## HDT2, Histone deacetylase HDT2, Arabidopsis thaliana

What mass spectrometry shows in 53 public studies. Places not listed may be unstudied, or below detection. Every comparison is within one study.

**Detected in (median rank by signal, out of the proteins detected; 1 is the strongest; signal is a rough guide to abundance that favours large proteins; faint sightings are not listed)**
• mature pollen [#91 of 3700 (1 study)]
• cell suspension culture [#120 of 4800 (1 study)]
• cultured cells [#170 of 3500 (3 studies, 96 to 520)]
• seedling [#1000 of 4300 (17 studies, middle half 610 to 1300)]
• rosette [#790 of 2000 (2 studies, 290 to 1300)]
• seed [#1400 of 4600 (2 studies, 390 to 2400)]
• embryo [#950 of 1900 (1 study)]
• root [#2000 of 6600 (5 studies, 670 to 3400)]
• whole plant [#1700 of 4800 (4 studies, 230 to 2400)]
• leaf [#1400 of 3100 (6 studies, 900 to 2000)]
• shoot [#2300 of 4800 (4 studies, 1200 to 4000)]

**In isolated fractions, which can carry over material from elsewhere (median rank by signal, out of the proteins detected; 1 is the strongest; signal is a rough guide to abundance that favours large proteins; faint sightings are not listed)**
• cell suspension culture, soluble fraction [#61 of 6000 (1 study)]
• inflorescence, nuclei-enriched extract [#82 of 3200 (1 study)]
• leaf nuclei, nuclear extract [#140 of 1600 (1 study)]
• chloroplasts [#260 of 3700 (1 study)]
• leaf, thylakoid membranes [#520 of 2000 (1 study)]
• leaf, cell wall [#590 of 2300 (1 study)]
• seed, polysomes [#1200 of 5300 (1 study)]
• root, plasma membrane [#1200 of 4800 (1 study)]
• seed, monosomes [#1900 of 6300 (1 study)]

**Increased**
• whole seedlings of Arabidopsis thaliana Col-0 grown 3 days in the dark; 24 h white light vs 0 h (etiolated): 1.6× (n=3)
• whole seedlings of Arabidopsis thaliana Col-0 grown 3 days in the dark; 48 h white light vs 0 h (etiolated): 2.6× (n=3)
• whole seedlings of Arabidopsis thaliana Col-0 grown 3 days in the dark; 72 h white light vs 0 h (etiolated): 2.2× (n=3)
• whole seedlings of Arabidopsis thaliana Col-0 grown 3 days in the dark; 96 h white light vs 0 h (etiolated): 2.5× (n=3)
• 6-day-old Arabidopsis thaliana Col-0 seedlings; lincomycin vs untreated, in Col-0: 2× (n=3)

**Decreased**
• leaves of 28-day-old Arabidopsis thaliana plants; pNHP2 line vs wild type: 1.5× (n=3)
• seeds of Arabidopsis thaliana Col-0; 6 h after imbibition vs dry seeds: 19× (n=3)
• seeds of Arabidopsis thaliana Col-0; 72 h vs 48 h after imbibition: 3.1× (n=3)
• Arabidopsis thaliana Col-0 plants; carbon starvation vs control with carbon: 1.5× (n=4)
• Arabidopsis thaliana Col-0 plants; nitrogen starvation vs control with nitrogen: 2.2× (n=4)
• Arabidopsis thaliana plants; nitrogen starvation vs control with nitrogen, in atg5 knockout: 4.1× (n=4)
• Arabidopsis thaliana plants; nitrogen starvation vs control with nitrogen, in atg7 knockout: 3× (n=4); this study has 2 more such comparisons

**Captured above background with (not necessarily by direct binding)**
• streptavidin pull-downs from 10-day-old Arabidopsis thaliana seedlings; PININ-TurboID vs TurboID-YFP control: 3.6× (n=3)
• streptavidin pull-downs from 10-day-old Arabidopsis thaliana seedlings; SR45-TurboID vs TurboID-YFP control: 2.5× (n=3)
• streptavidin pull-downs from biotin-treated Arabidopsis thaliana seedlings expressing TurboID fusions; RSB-TurboID pull-down vs YFP-TurboID control: 2.2× (n=3)

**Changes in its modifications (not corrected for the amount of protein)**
• K15 ubiquitination (K-ε-GG) (Q56WH4): 10-day-old Arabidopsis thaliana seedlings; dexamethasone (10 µM, 6 h, VND7 induction) vs mock, in VND7-VP16-GR line: 1.9× higher (n=4)
• K217 ubiquitination (K-ε-GG) (Q56WH4): 10-day-old Arabidopsis thaliana seedlings; dexamethasone (10 µM, 6 h, VND7 induction) vs mock, in VND7-VP16-GR line: 4.3× higher (n=4)
• K237 ubiquitination (K-ε-GG) (Q56WH4): 10-day-old Arabidopsis thaliana seedlings; dexamethasone (10 µM, 6 h, VND7 induction) vs mock, in VND7-VP16-GR line: 3.4× higher (n=4)
• K268 ubiquitination (K-ε-GG) (Q56WH4): 10-day-old Arabidopsis thaliana seedlings; dexamethasone (10 µM, 6 h, VND7 induction) vs mock, in VND7-VP16-GR line: 2.9× higher (n=4)
• T102 and/or S103 and/or S104 phosphorylation (Q56WH4): Arabidopsis thaliana suspension cell cultures; phosphite vs phosphate-starved: 7.5× higher (n=3)
• T102 and/or S103 and/or S104 phosphorylation (Q56WH4): Arabidopsis thaliana suspension cell cultures; phosphate vs phosphite: 3.5× lower (n=3)